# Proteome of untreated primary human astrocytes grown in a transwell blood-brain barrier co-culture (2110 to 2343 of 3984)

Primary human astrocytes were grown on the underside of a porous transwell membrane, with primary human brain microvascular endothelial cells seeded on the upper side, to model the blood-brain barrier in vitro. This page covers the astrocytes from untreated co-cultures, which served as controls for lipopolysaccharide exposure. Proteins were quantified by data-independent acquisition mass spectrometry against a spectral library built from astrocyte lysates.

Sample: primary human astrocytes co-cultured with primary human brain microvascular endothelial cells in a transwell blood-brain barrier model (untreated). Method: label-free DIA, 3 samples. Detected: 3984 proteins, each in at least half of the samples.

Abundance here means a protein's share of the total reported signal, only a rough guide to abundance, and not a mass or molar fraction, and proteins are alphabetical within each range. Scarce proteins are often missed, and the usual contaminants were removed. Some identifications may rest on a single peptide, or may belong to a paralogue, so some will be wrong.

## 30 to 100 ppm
Complex I assembly factor ACAD9, mitochondrial (ACAD9)
Medium-chain acyl-CoA ligase ACSF2, mitochondrial (ACSF2)
Actin-like protein 6A (ACTL6A)
Acireductone dioxygenase (ADI1)
Adenosine kinase (ADK)
ADP-ribosylhydrolase ARH3 (ADPRS)
Actin filament-associated protein 1 (AFAP1)
Mitochondrial inner membrane m-AAA protease component AFG3L2 (AFG3L2)
Glycogen debranching enzyme (AGL)
Delta-aminolevulinic acid dehydratase (ALAD)
Retinal dehydrogenase 2 (ALDH1A2)
Aldehyde dehydrogenase family 3 member A2 (ALDH3A2)
Acidic leucine-rich nuclear phosphoprotein 32 family member B (ANP32B)
Acidic leucine-rich nuclear phosphoprotein 32 family member E (ANP32E)
AP-1 complex subunit sigma-1A (AP1S1)
Apolipoprotein L2 (APOL2)
ADP-ribosylation factor GTPase-activating protein 2 (ARFGAP2)
ADP-ribosylation factor-like protein 2 (ARL2)
Armadillo repeat-containing X-linked protein 1 (ARMCX1)
Armadillo repeat-containing X-linked protein 2 (ARMCX2)
Activating signal cointegrator 1 complex subunit 2 (ASCC2)
Activating signal cointegrator 1 complex subunit 3 (ASCC3)
Plasma membrane calcium-transporting ATPase 1 (ATP2B1)
V-type proton ATPase subunit S1 (ATP6AP1)
V-type proton ATPase subunit C 1 (ATP6V1C1)
V-type proton ATPase subunit E 1 (ATP6V1E1)
Branched-chain-amino-acid aminotransferase, cytosolic (BCAT1)
Bcl-2-like protein 13 (BCL2L13)
BPI fold-containing family A member 3 (BPIFA3)
Membrane protein BRI3 (BRI3)
Bystin (BYSL)
Ester hydrolase C11orf54 (C11orf54)
Protein C10 (C12orf57)
UPF0598 protein C8orf82 (C8orf82)
Cystathionine beta-synthase (CBS)
Cell division cycle and apoptosis regulator protein 1 (CCAR1)
Coiled-coil domain-containing protein 93 (CCDC93)
Coiled-coil domain-containing protein 9B (CCDC9B)
CD81 antigen (CD81)
Cdc42 effector protein 1 (CDC42EP1)
CDP-diacylglycerol--inositol 3-phosphatidyltransferase (CDIPT)
Cyclin-dependent kinase 11B (CDK11B)
Cilia- and flagella-associated protein 20 (CFAP20)
Coiled-coil-helix-coiled-coil-helix domain-containing protein 2 (CHCHD2)
Chromodomain-helicase-DNA-binding protein 4 (CHD4)
Charged multivesicular body protein 3 (CHMP3)
H(+)/Cl(-) exchange transporter 7 (CLCN7)
Clathrin interactor 1 (CLINT1)
CAP-Gly domain-containing linker protein 1 (CLIP1)
Lipid scramblase CLPTM1L (CLPTM1L)
Protein canopy homolog 3 (CNPY3)
Collagen alpha-2(IV) chain (COL4A2)
Collagen alpha-1(V) chain (COL5A1)
COMM domain-containing protein 2 (COMMD2)
COP9 signalosome complex subunit 2 (COPS2)
COP9 signalosome complex subunit 5 (COPS5)
Coronin-1A (CORO1A)
Serine/threonine-protein phosphatase CPPED1 (CPPED1)
Quinone oxidoreductase-like protein 1 (CRYZL1)
Cleavage stimulation factor subunit 3 (CSTF3)
CTTNBP2 N-terminal-like protein (CTTNBP2NL)
Deoxycytidine kinase (DCK)
Probable ATP-dependent RNA helicase DDX23 (DDX23)
Dehydrogenase/reductase SDR family member 4 (DHRS4)
DnaJ homolog subfamily C member 11 (DNAJC11)
DnaJ homolog subfamily C member 8 (DNAJC8)
Aspartyl aminopeptidase (DNPEP)
Proteasome adapter and scaffold protein ECM29 (ECPAS)
eIF-2-alpha kinase GCN2 (EIF2AK4)
Translation initiation factor eIF2B subunit delta (EIF2B4)
Elongator complex protein 3 (ELP3)
Echinoderm microtubule-associated protein-like 1 (EML1)
Ectoderm-neural cortex protein 1 (ENC1)
Band 4.1-like protein 2 (EPB41L2)
EPM2A-interacting protein 1 (EPM2AIP1)
FAS-associated factor 1 (FAF1)
Oxaloacetate tautomerase FAHD1, mitochondrial (FAHD1)
Protein FAM50A (FAM50A)
Protein FAM98B (FAM98B)
F-box/LRR-repeat protein 20 (FBXL20)
Flap endonuclease 1 (FEN1)
Fibronectin type-III domain-containing protein 3A (FNDC3A)
Protein farnesyltransferase/geranylgeranyltransferase type-1 subunit alpha (FNTA)
RNA-binding protein FXR2 (FXR2)
Ras GTPase-activating protein-binding protein 2 (G3BP2)
Glutamate--cysteine ligase regulatory subunit (GCLM)
Growth hormone-inducible transmembrane protein (GHITM)
Glutaredoxin-related protein 5, mitochondrial (GLRX5)
Golgin subfamily A member 3 (GOLGA3)
Histidine--tRNA ligase, mitochondrial (HARS2)
Hepatoma-derived growth factor-related protein 2 (HDGFL2)
Haloacid dehalogenase-like hydrolase domain-containing protein 2 (HDHD2)
E3 ubiquitin-protein ligase HECTD1 (HECTD1)
Heparan-alpha-glucosaminide N-acetyltransferase (HGSNAT)
High mobility group protein B2 (HMGB2)
Heterogeneous nuclear ribonucleoprotein H2 (HNRNPH2)
Protein Hook homolog 3 (HOOK3)
HCLS1-binding protein 3 (HS1BP3)
Heparan sulfate 2-O-sulfotransferase 1 (HS2ST1)
Insulin-like growth factor 2 mRNA-binding protein 1 (IGF2BP1)
Protein Red (IK)
Inhibitor of nuclear factor kappa-B kinase subunit beta (IKBKB)
Interleukin-13 receptor subunit alpha-2 (IL13RA2)
Ubiquitin-like protein ISG15 (ISG15)
Inosine triphosphate pyrophosphatase (ITPA)
Inositol 1,4,5-trisphosphate-gated calcium channel ITPR2 (ITPR2)
Protein ITPRID2 (ITPRID2)
Keratinocyte-associated transmembrane protein 2 (KCT2)
Laminin subunit alpha-5 (LAMA5)
La-related protein 7 (LARP7)
Lysosomal acid lipase/cholesteryl ester hydrolase (LIPA)
Lipase maturation factor 2 (LMF2)
Leucine zipper protein 1 (LUZP1)
Mitotic spindle assembly checkpoint protein MAD2A (MAD2L1)
Mucosa-associated lymphoid tissue lymphoma translocation protein 1 (MALT1)
Lysosomal alpha-mannosidase (MAN2B1)
Microtubule-associated protein 1S (MAP1S)
Malonyl-CoA-acyl carrier protein transacylase, mitochondrial (MCAT)
Mesoderm-specific transcript homolog protein (MEST)
Multiple inositol polyphosphate phosphatase 1 (MINPP1)
MOB kinase activator 1B (MOB1B/MOB1A)
Large ribosomal subunit protein uL16m (MRPL16)
Large ribosomal subunit protein mL39 (MRPL39)
Large ribosomal subunit protein mL44 (MRPL44)
Large ribosomal subunit protein mL45 (MRPL45)
Large ribosomal subunit protein mL62 (MRPL58)
Small ribosomal subunit protein bS6m (MRPS6)
Exosome RNA helicase MTR4 (MTREX)
Matrix remodeling-associated protein 8 (MXRA8)
c-Myc-binding protein (MYCBP)
Myeloid differentiation primary response protein MyD88 (MYD88)
N-alpha-acetyltransferase 25, NatB auxiliary subunit (NAA25)
RNA cytidine acetyltransferase (NAT10)
NAD(P)H-hydrate epimerase (NAXE)
NADH dehydrogenase [ubiquinone] 1 alpha subcomplex subunit 11 (NDUFA11)
NADH dehydrogenase [ubiquinone] 1 beta subcomplex subunit 7 (NDUFB7)
NADH dehydrogenase [ubiquinone] 1 subunit C2 (NDUFC2)
Adaptin ear-binding coat-associated protein 1 (NECAP1)
H/ACA ribonucleoprotein complex subunit 2 (NHP2)
Deaminated glutathione amidase (NIT1)
Neurolysin, mitochondrial (NLN)
60S ribosomal export protein NMD3 (NMD3)
Nucleoside diphosphate kinase 3 (NME3)
Neuronal cell adhesion molecule (NRCAM)
Nardilysin (NRDC)
5'(3')-deoxyribonucleotidase, cytosolic type (NT5C)
5'-nucleotidase domain-containing protein 2 (NT5DC2)
Bis(5'-nucleosyl)-tetraphosphatase [asymmetrical] (NUDT2)
Nuclear mitotic apparatus protein 1 (NUMA1)
Nuclear pore complex protein Nup155 (NUP155)
Nuclear pore complex protein Nup160 (NUP160)
Nuclear pore complex protein Nup214 (NUP214)
Nuclear pore complex protein Nup88 (NUP88)
Nuclear pore complex protein Nup98-Nup96 (NUP98)
UDP-N-acetylglucosamine--peptide N-acetylglucosaminyltransferase 110 kDa subunit (OGT)
Optineurin (OPTN)
Mitochondrial inner membrane protein OXA1L (OXA1L)
Endoplasmic reticulum protein SC65 (P3H4)
RNA polymerase II-associated factor 1 homolog (PAF1)
Serine/threonine-protein kinase PAK 1 (PAK1)
PRKC apoptosis WT1 regulator protein (PAWR)
Dual specificity calcium/calmodulin-dependent 3',5'-cyclic nucleotide phosphodiesterase 1C (PDE1C)
Peroxisomal membrane protein 11B (PEX11B)
Peroxisomal biogenesis factor 19 (PEX19)
Prefoldin subunit 5 (PFDN5)
Phosphatidylinositol 5-phosphate 4-kinase type-2 beta (PIP4K2B)
PITH domain-containing protein 1 (PITHD1)
DNA-directed RNA polymerase II subunit RPB2 (POLR2B)
Protein phosphatase 1G (PPM1G)
5'-AMP-activated protein kinase subunit gamma-1 (PRKAG1)
U4/U6 small nuclear ribonucleoprotein Prp31 (PRPF31)
Protein PRRC2C (PRRC2C)
Prostaglandin reductase 1 (PTGR1)
Periodic tryptophan protein 1 homolog (PWP1)
Q9Y2S0
Ras-related protein Rab-8B (RAB8B)
DNA repair protein RAD50 (RAD50)
RNA-binding protein 12 (RBM12)
E3 ubiquitin-protein ligase RNF126 (RNF126)
E3 ubiquitin-protein ligase RNF128 (RNF128)
E3 ubiquitin-protein ligase RNF14 (RNF14)
RNA-binding protein with serine-rich domain 1 (RNPS1)
Replication protein A 14 kDa subunit (RPA3)
Ribosomal RNA processing protein 1 homolog A (RRP1)
RRP12-like protein (RRP12)
RUN and FYVE domain-containing protein 1 (RUFY1)
SUMO-activating enzyme subunit 1 (SAE1)
Scaffold attachment factor B2 (SAFB2)
Small COPII coat GTPase SAR1B (SAR1B)
N-terminal kinase-like protein (SCYL1)
Serpin B8 (SERPINB8)
Splicing factor 3A subunit 3 (SF3A3)
SHC-transforming protein 1 (SHC1)
Superkiller complex protein 2 (SKIC2)
Superkiller complex protein 3 (SKIC3)
Monocarboxylate transporter 4 (SLC16A3)
Neutral amino acid transporter B(0) (SLC1A5)
Proton-coupled zinc antiporter SLC30A1 (SLC30A1)
Solute carrier family 49 member 4 (SLC49A4)
Sodium bicarbonate cotransporter 3 (SLC4A7)
Mothers against decapentaplegic homolog 2 (SMAD2)
SWI/SNF-related matrix-associated actin-dependent regulator of chromatin subfamily A member 4 (SMARCA4)
U2 small nuclear ribonucleoprotein B'' (SNRPB2)
Spartin (SPART)
Maspardin (SPG21)
Signal transducer and activator of transcription 3 (STAT3)
Stomatin (STOM)
Syntaxin-18 (STX18)
Syntaxin-binding protein 1 (STXBP1)
Succinate--CoA ligase [GDP-forming] subunit beta, mitochondrial (SUCLG2)
Formylglycine-generating enzyme (SUMF1)
Switch-associated protein 70 (SWAP70)
TBC1 domain family member 10A (TBC1D10A)
Testin (TES)
Transcription factor A, mitochondrial (TFAM)
Alpha-globin transcription factor CP2 (TFCP2)
Mitochondrial import inner membrane translocase subunit TIM50 (TIMM50)
Transmembrane protein 11, mitochondrial (TMEM11)
Tumor necrosis factor receptor superfamily member 10B (TNFRSF10B)
Transportin-3 (TNPO3)
Target of Myb1 membrane trafficking protein (TOM1)
Trafficking protein particle complex subunit 1 (TRAPPC1)
Elongation factor Ts, mitochondrial (TSFM)
Ubiquitin-conjugating enzyme E2 G2 (UBE2G2)
Ubiquitin carboxyl-terminal hydrolase 15 (USP15)
Ubiquitin carboxyl-terminal hydrolase 32 (USP32)
Vacuolar protein sorting-associated protein 16 homolog (VPS16)
Vacuolar protein sorting-associated protein 28 homolog (VPS28)
Vacuolar protein sorting-associated protein 33A (VPS33A)
Vacuolar protein sorting-associated protein 45 (VPS45)
WD repeat-containing protein 43 (WDR43)
5'-3' exoribonuclease 2 (XRN2)
Zinc finger CCCH domain-containing protein 15 (ZC3H15)
DBIRD complex subunit ZNF326 (ZNF326)